# Bladder metabolites in old versus young female C57BL/6N mice

Bladders were collected from female C57BL/6NCrl mice at 24 and 3 months of age under identical housing and diet, and were harvested at the same time of day. Polar metabolites were measured by targeted negative-mode triple-quadrupole LC-MS/MS against a fixed compound library. The comparison asks how bladder metabolism shifts with age.

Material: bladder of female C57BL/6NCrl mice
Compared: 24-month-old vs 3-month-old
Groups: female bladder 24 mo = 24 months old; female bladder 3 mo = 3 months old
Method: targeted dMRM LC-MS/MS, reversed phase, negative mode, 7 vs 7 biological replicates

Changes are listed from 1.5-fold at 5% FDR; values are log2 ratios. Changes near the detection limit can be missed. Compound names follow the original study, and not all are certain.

Of 135 compounds tested, 1 was higher and 1 lower in “female bladder 24 mo” than in “female bladder 3 mo”.

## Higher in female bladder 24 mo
Quinolinic acid: +0.8, 7/7 agree.

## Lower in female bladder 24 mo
N-Acetylaspartylglutamic acid: -0.6, 7/7 agree.

Two metabolites differ clearly between old and young bladders. Quinolinic acid is higher in old bladders; it is a kynurenine-pathway product of tryptophan breakdown that rises with inflammation. N-acetylaspartylglutamate is lower; it is a neuropeptide found in nerves supplying the bladder wall. The bladder may retain some urine, which can carry excreted metabolites such as quinolinic acid.